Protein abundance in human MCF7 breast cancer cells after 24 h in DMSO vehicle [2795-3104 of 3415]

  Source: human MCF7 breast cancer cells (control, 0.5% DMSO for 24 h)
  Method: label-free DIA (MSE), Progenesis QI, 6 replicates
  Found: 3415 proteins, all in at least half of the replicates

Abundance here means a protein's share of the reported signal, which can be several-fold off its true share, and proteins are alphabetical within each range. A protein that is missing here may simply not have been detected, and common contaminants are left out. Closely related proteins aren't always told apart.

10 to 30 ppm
  ABCA9 ATP-binding cassette sub-family A member 9
  ABCB4/ABCB1 Phosphatidylcholine translocator ABCB4
  ABCC1 Multidrug resistance-associated protein 1
  ADAMTS18 A disintegrin and metalloproteinase with thrombospondin motifs 18
  ADCY4 Adenylate cyclase type 4
  AGER Advanced glycosylation end product-specific receptor
  AKAP4 A-kinase anchor protein 4
  AKAP9 A-kinase anchor protein 9
  AKR1C4 Aldo-keto reductase family 1 member C4
  ANKRD62 Ankyrin repeat domain-containing protein 62
  APC2 Adenomatous polyposis coli protein 2
  ARHGEF40 Rho guanine nucleotide exchange factor 40
  ARHGEF7 Rho guanine nucleotide exchange factor 7
  ARMCX3 Armadillo repeat-containing X-linked protein 3
  ATAD3A ATPase family AAA domain-containing protein 3A
  BID BH3-interacting domain death agonist
  BOLA1 BolA-like protein 1
  BRCA1 Breast cancer type 1 susceptibility protein
  C1orf167 Uncharacterized protein C1orf167
  C4A Complement C4-A
  C4BPA C4b-binding protein alpha chain
  CADPS Calcium-dependent secretion activator 1
  CAND2 Cullin-associated NEDD8-dissociated protein 2
  CASP2 Caspase-2
  CC2D2A Coiled-coil and C2 domain-containing protein 2A
  CCNG2 Cyclin-G2
  CCSER1 Serine-rich coiled-coil domain-containing protein 1
  CDC25B M-phase inducer phosphatase 2
  CDC42BPA Serine/threonine-protein kinase MRCK alpha
  CDK16 Cyclin-dependent kinase 16
  CHL1 Neural cell adhesion molecule L1-like protein
  CHST15 Carbohydrate sulfotransferase 15
  CLCA3P Calcium-activated chloride channel regulator family member 3
  CLPX ATP-dependent clpX-like chaperone, mitochondrial
  CNTROB Centrobin
  COBL Protein cordon-bleu
  COG7 Conserved oligomeric Golgi complex subunit 7
  COLGALT1 Procollagen galactosyltransferase 1
  CPNE6 Copine-6
  CPNE7 Copine-7
  CYP2A6 Cytochrome P450 2A6
  DDX24 ATP-dependent RNA helicase DDX24
  DDX60 Probable ATP-dependent RNA helicase DDX60
  DENND2A DENN domain-containing protein 2A
  DENND4A C-myc promoter-binding protein
  DES Desmin
  DHODH Dihydroorotate dehydrogenase (quinone), mitochondrial
  DHX34 Probable ATP-dependent RNA helicase DHX34
  DLGAP2 Disks large-associated protein 2
  DUS4L-BCAP29 tRNA-dihydrouridine(20a/20b) synthase [NAD(P)+]-like
  EGLN1 Egl nine homolog 1
  ELAPOR1 Endosome/lysosome-associated apoptosis and autophagy regulator 1
  ELMOD2 ELMO domain-containing protein 2
  ENOPH1 Enolase-phosphatase E1
  EPHA3 Ephrin type-A receptor 3
  EXOC7 Exocyst complex component 7
  FANCA Fanconi anemia group A protein
  FBXW2 F-box/WD repeat-containing protein 2
  FERMT2 Fermitin family homolog 2
  FKBP8 Peptidyl-prolyl cis-trans isomerase FKBP8
  FLT1 Vascular endothelial growth factor receptor 1
  FRMD4B FERM domain-containing protein 4B
  FRYL Protein furry homolog-like
  GABRA1 Gamma-aminobutyric acid receptor subunit alpha-1
  GAK Cyclin-G-associated kinase
  GNAT2 Guanine nucleotide-binding protein G(t) subunit alpha-2
  GPATCH2L G patch domain-containing protein 2-like
  GRIA4 Glutamate receptor 4
  GSTT1 Glutathione S-transferase theta-1
  GTF2IRD2/GTF2IRD2B General transcription factor II-I repeat domain-containing protein 2A
  GTF3C3 General transcription factor 3C polypeptide 3
  H3-3A/H3-4 Histone H3.3
  HACE1 E3 ubiquitin-protein ligase HACE1
  HECTD1 HECT-type E3 ubiquitin transferase
  HELLS Lymphoid-specific helicase
  HK3 Hexokinase-3
  HSD17B11 Estradiol 17-beta-dehydrogenase 11
  HSF4 Heat shock factor protein 4
  IKBKB Inhibitor of nuclear factor kappa-B kinase subunit beta
  IKZF1 DNA-binding protein Ikaros
  IPO11 Importin-11
  IRAG2 Inositol 1_4_5-triphosphate receptor-associated 2
  KAT6B Histone acetyltransferase KAT6B
  KDM4A Lysine-specific demethylase 4A
  KYAT1 Kynurenine--oxoglutarate transaminase 1
  LAMB3 Laminin subunit beta-3
  LIMK2 LIM domain kinase 2
  LPCAT2 Lysophosphatidylcholine acyltransferase 2
  LRP2BP LRP2-binding protein
  LRRC23 Leucine-rich repeat-containing protein 23
  LRRC7 Leucine-rich repeat-containing protein 7
  LVRN Aminopeptidase Q
  MANF Mesencephalic astrocyte-derived neurotrophic factor
  MICAL2 [F-actin]-monooxygenase MICAL2
  MRI1 Methylthioribose-1-phosphate isomerase
  MRPS9 Small ribosomal subunit protein uS9m
  MTA2 Metastasis-associated protein MTA2
  MTBP Mdm2-binding protein
  MYBPC1 Myosin-binding protein C, slow-type
  MYH7 Myosin-7
  MYLK/MAPK11 Myosin light chain kinase, smooth muscle
  MYO10 Unconventional myosin-X
  MYO18B Unconventional myosin-XVIIIb
  MYO1E Unconventional myosin-Ie
  MYOM2 Myomesin-2
  MYPN Myopalladin
  NAPRT Nicotinate phosphoribosyltransferase
  NEK5 Serine/threonine-protein kinase Nek5
  NF1 Neurofibromin
  NFKB1 Nuclear factor NF-kappa-B p105 subunit
  NUP205 Nuclear pore complex protein Nup205
  O00370 LINE-1 retrotransposable element ORF2 protein
  OLFML2B Olfactomedin-like protein 2B
  OSBPL8 Oxysterol-binding protein-related protein 8
  OTUD7A OTU domain-containing protein 7A
  PARP14 Protein mono-ADP-ribosyltransferase PARP14
  PCBP3 Poly(rC)-binding protein 3
  PCK1 Phosphoenolpyruvate carboxykinase, cytosolic [GTP]
  PDE6B Rod cGMP-specific 3',5'-cyclic phosphodiesterase subunit beta
  PER2 Period circadian protein homolog 2
  PFDN4 Prefoldin subunit 4
  PGGHG Protein-glucosylgalactosylhydroxylysine glucosidase
  PHF20 PHD finger protein 20
  PHKB Phosphorylase b kinase regulatory subunit beta
  PI4KB Phosphatidylinositol 4-kinase beta
  PLA2G4F Cytosolic phospholipase A2 zeta
  PLB1 Phospholipase B1, membrane-associated
  PLCB3 1-phosphatidylinositol 4,5-bisphosphate phosphodiesterase beta-3
  PLXNA1 Plexin-A1
  PPAT Amidophosphoribosyltransferase
  PPP2R2C Serine/threonine-protein phosphatase 2A 55 kDa regulatory subunit B gamma isoform
  PPP4R3B Serine/threonine-protein phosphatase 4 regulatory subunit 3B
  PRICKLE2 Prickle-like protein 2
  PRKCE Protein kinase C epsilon type
  PRKCQ Protein kinase C theta type
  PRPF38A Pre-mRNA-splicing factor 38A
  PSMB9 Proteasome subunit beta type-9
  PTDSS1 Phosphatidylserine synthase 1
  PTPN21 Tyrosine-protein phosphatase non-receptor type 21
  RAB11FIP1 Rab11 family-interacting protein 1
  RASA4B/RASA4 Ras GTPase-activating protein 4B
  RBM23 Probable RNA-binding protein 23
  RBM42 RNA-binding protein 42
  RBMXL3 RNA-binding motif protein, X-linked-like-3
  RC3H2 Roquin-2
  RECQL4 ATP-dependent DNA helicase Q4
  RIF1 Telomere-associated protein RIF1
  RPAP3 RNA polymerase II-associated protein 3
  RPS6KC1 Ribosomal protein S6 kinase delta-1
  RTEL1 Regulator of telomere elongation helicase 1
  SAFB2 Scaffold attachment factor B2
  SCAF11 Protein SCAF11
  SCAMP1 Secretory carrier-associated membrane protein 1
  SCN11A Sodium channel protein type 11 subunit alpha
  SCN8A Sodium channel protein type 8 subunit alpha
  SCYL2 SCY1-like protein 2
  SDHD Succinate dehydrogenase [ubiquinone] cytochrome b small subunit, mitochondrial
  SEC24A Protein transport protein Sec24A
  SEMA3A Semaphorin-3A
  SEMA5A Semaphorin-5A
  SEPHS1 Selenide, water dikinase 1
  SERPINB8 Serpin B8
  SGMS1 Phosphatidylcholine:ceramide cholinephosphotransferase 1
  SH3TC2 SH3 domain and tetratricopeptide repeat-containing protein 2
  SIN3B Paired amphipathic helix protein Sin3b
  SLC25A25 Mitochondrial adenyl nucleotide antiporter SLC25A25
  SNTB2 Beta-2-syntrophin
  SNX17 Sorting nexin-17
  SOBP Sine oculis-binding protein homolog
  SORBS1 Sorbin and SH3 domain-containing protein 1
  SP100 Nuclear autoantigen Sp-100
  SPINK5 Serine protease inhibitor Kazal-type 5
  SPINT2 Kunitz-type protease inhibitor 2
  SPTLC1 Serine palmitoyltransferase 1
  STAG3 Cohesin subunit SA-3
  STK31 Serine/threonine-protein kinase 31
  STMN1 Stathmin
  STRBP Spermatid perinuclear RNA-binding protein
  TAF1 Transcription initiation factor TFIID subunit 1
  TBC1D1 TBC1 domain family member 1
  TCHP Trichoplein keratin filament-binding protein
  TEX13C Testis-expressed protein 13C
  TFDP1 Transcription factor Dp-1
  TMEM165 Putative divalent cation/proton antiporter TMEM165
  TMEM63A Mechanosensitive cation channel TMEM63A
  TRAPPC10 Trafficking protein particle complex subunit 10
  TRPC4 Short transient receptor potential channel 4
  TRPC7 Short transient receptor potential channel 7
  TRPM2 Transient receptor potential cation channel subfamily M member 2
  TRPM4 Transient receptor potential cation channel subfamily M member 4
  TTC1 Tetratricopeptide repeat protein 1
  TTLL6 Tubulin polyglutamylase TTLL6
  U2SURP U2 snRNP-associated SURP motif-containing protein
  UBR1 E3 ubiquitin-protein ligase UBR1
  UHRF1 E3 ubiquitin-protein ligase UHRF1
  UNC13D Protein unc-13 homolog D
  WDR19 WD repeat-containing protein 19
  WDR20 WD repeat-containing protein 20
  WNK1 Non-specific serine/threonine protein kinase
  XRN1 5'-3' exoribonuclease 1
  ZBTB33 Transcriptional regulator Kaiso
  ZBTB45 Zinc finger and BTB domain-containing protein 45
  ZC3H7A Zinc finger CCCH domain-containing protein 7A
  ZC3HAV1 Zinc finger CCCH-type antiviral protein 1

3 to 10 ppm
  AGO3 Protein argonaute-3
  ANKAR Ankyrin and armadillo repeat-containing protein
  ANKMY1 Ankyrin repeat and MYND domain-containing protein 1
  ANKS1A Ankyrin repeat and SAM domain-containing protein 1A
  ANXA6 Annexin A6
  AQR RNA helicase aquarius
  ARFRP1 ADP-ribosylation factor-related protein 1
  ARHGAP6 Rho GTPase-activating protein 6
  ASPSCR1 Tether containing UBX domain for GLUT4
  BICDL1 BICD family-like cargo adapter 1
  BRD3 Bromodomain-containing protein 3
  CARHSP1 Calcium-regulated heat-stable protein 1
  CASZ1 Zinc finger protein castor homolog 1
  CBL E3 ubiquitin-protein ligase CBL
  CCP110 Centriolar coiled-coil protein of 110 kDa
  CEP104 Centrosomal protein of 104 kDa
  CEP350 Centrosome-associated protein 350
  CFAP161 Cilia- and flagella-associated protein 161
  CFAP61 Cilia- and flagella-associated protein 61
  CFAP74 Cilia- and flagella-associated protein 74
  CGN Cingulin
  CKS1B Cyclin-dependent kinases regulatory subunit 1
  COG1 Conserved oligomeric Golgi complex subunit 1
  COMP Cartilage oligomeric matrix protein
  CPD Carboxypeptidase D
  CYB5R3 NADH-cytochrome b5 reductase 3
  CYB5R4 Cytochrome b5 reductase 4
  DDX4 Probable ATP-dependent RNA helicase DDX4
  DLG4 Disks large homolog 4
  DNAJA3 DnaJ homolog subfamily A member 3, mitochondrial
  DOLPP1 Dolichyldiphosphatase 1
  DUT Deoxyuridine 5'-triphosphate nucleotidohydrolase, mitochondrial
  EFCAB5 EF-hand calcium-binding domain-containing protein 5
  ERCC6 DNA excision repair protein ERCC-6
  ESCO2 N-acetyltransferase ESCO2
  ETV5 ETS translocation variant 5
  EXOC6 Exocyst complex component 6
  FAM237B Protein FAM237B
  FGD6 FYVE, RhoGEF and PH domain-containing protein 6
  FOXA1 Hepatocyte nuclear factor 3-alpha
  FRMD1 FERM domain-containing protein 1
  FSD1L FSD1-like protein
  GALNT2 Polypeptide N-acetylgalactosaminyltransferase 2
  GFM2 Ribosome-releasing factor 2, mitochondrial
  GOSR2 Golgi SNAP receptor complex member 2
  HAGH Hydroxyacylglutathione hydrolase, mitochondrial
  HSP90B2P Putative endoplasmin-like protein
  INPPL1 Phosphatidylinositol 3,4,5-trisphosphate 5-phosphatase 2
  IQSEC2 IQ motif and SEC7 domain-containing protein 2
  KCNMA1 Calcium-activated potassium channel subunit alpha-1
  KSR1 Kinase suppressor of Ras 1
  LARP1B La-related protein 1B
  LSM8 U6 snRNA-associated Sm-like protein LSm8
  LY75 Lymphocyte antigen 75
  MAEL Protein maelstrom homolog
  MAP2K1 Dual specificity mitogen-activated protein kinase kinase 1
  MFSD10 Major facilitator superfamily domain-containing protein 10
  MIGA2 Mitoguardin 2
  MORC4 MORC family CW-type zinc finger protein 4
  MPO Myeloperoxidase
  MROH5 Maestro heat-like repeat family member 5
  NLRP7 NACHT, LRR and PYD domains-containing protein 7
  NSFL1C NSFL1 cofactor p47
  NUAK1 NUAK family SNF1-like kinase 1
  NUP160 Nuclear pore complex protein Nup160
  NUP214 Nuclear pore complex protein Nup214
  NUP85 Nuclear pore complex protein Nup85
  NUTM2E/NUTM2B/NUTM2A NUT family member 2E
  OSBP Oxysterol-binding protein 1
  OSBPL7 Oxysterol-binding protein-related protein 7
  PARPBP PCNA-interacting partner
  PDE6A Rod cGMP-specific 3',5'-cyclic phosphodiesterase subunit alpha
  PGK2 Phosphoglycerate kinase 2
  PHACTR4 Phosphatase and actin regulator 4
  PIGS GPI-anchor transamidase component PIGS
  PKP4 Plakophilin-4
  PNLIP Pancreatic triacylglycerol lipase
  PPP1CA/PPP1CC Serine/threonine-protein phosphatase PP1-alpha catalytic subunit
  PRPF31 U4/U6 small nuclear ribonucleoprotein Prp31
  PWWP3B PWWP domain-containing DNA repair factor 3B
  PYCR2 Pyrroline-5-carboxylate reductase 2
  QTRT1 Queuine tRNA-ribosyltransferase catalytic subunit 1
  RERE Arginine-glutamic acid dipeptide repeats protein
  S100A13 Protein S100-A13
  SAMD4A Protein Smaug homolog 1
  SEC11A Signal peptidase complex catalytic subunit SEC11A
  SEC14L1 SEC14-like protein 1
  SHMT1 Serine hydroxymethyltransferase, cytosolic
  SMARCD1 SWI/SNF-related matrix-associated actin-dependent regulator of chromatin subfamily D member 1
  SMARCD2 SWI/SNF-related matrix-associated actin-dependent regulator of chromatin subfamily D member 2
  SPRYD3 SPRY domain-containing protein 3
  STK24 Serine/threonine-protein kinase 24
  TBL1XR1 F-box-like/WD repeat-containing protein TBL1XR1
  TDRKH Tudor and KH domain-containing protein
  THG1L Probable tRNA(His) guanylyltransferase
  TMEM109 Voltage-gated monoatomic cation channel TMEM109
  TRAF3IP1 TRAF3-interacting protein 1
  TRRAP Transformation/transcription domain-associated protein
  TTC21A Tetratricopeptide repeat protein 21A
  TUBGCP6 Gamma-tubulin complex component 6
  VAMP7 Vesicle-associated membrane protein 7
  VWDE von Willebrand factor D and EGF domain-containing protein
  WDR72 WD repeat-containing protein 72
  ZBED1 E3 SUMO-protein ligase ZBED1
  ZBTB46 Zinc finger and BTB domain-containing protein 46
  ZNF470 Zinc finger protein 470